== PPP1R10 Protein phosphatase 1 regulatory subunit 10, Chlorocebus sabaeus ==

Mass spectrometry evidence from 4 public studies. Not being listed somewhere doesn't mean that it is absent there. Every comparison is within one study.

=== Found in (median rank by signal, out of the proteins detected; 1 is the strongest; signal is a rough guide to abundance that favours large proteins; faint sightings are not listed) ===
* Vero E6 cells: #1600 of 5100 (2 studies, 1600 to 1700)
* Vero E6 cells (Chlorocebus sabaeus with Severe acute respiratory syndrome coronavirus 2): #1700 of 4400 (3 studies, 1600 to 2300)
* COS-7 cells: #3000 of 7900 (1 study)